Ccl6 (C-C motif chemokine 6) in Rattus norvegicus [Q68FP3]

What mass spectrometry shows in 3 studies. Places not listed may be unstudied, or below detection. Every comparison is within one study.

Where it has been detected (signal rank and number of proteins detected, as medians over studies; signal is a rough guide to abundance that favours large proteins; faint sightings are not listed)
- NR8383 cells  no. 4000 of 6000 (1 study)

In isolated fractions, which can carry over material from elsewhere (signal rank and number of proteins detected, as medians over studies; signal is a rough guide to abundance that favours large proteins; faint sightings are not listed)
- NR8383 cells, culture medium  no. 75 of 450 (1 study)
- NR8383 macrophages, culture medium  no. 96 of 540 (1 study)

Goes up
- rat alveolar macrophage NR8383 cells; iE-DAP (24 h) vs untreated: 2x (n=4)